## yipf3 Protein YIPF3, Danio rerio

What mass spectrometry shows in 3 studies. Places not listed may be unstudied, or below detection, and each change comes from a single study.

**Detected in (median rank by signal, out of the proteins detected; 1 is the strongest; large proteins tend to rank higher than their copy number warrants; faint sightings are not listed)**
PAC2 cells; no. 2100 of 6400 (1 study)
embryo; no. 1900 of 3800 (1 study)
liver; no. 2500 of 5200 (1 study)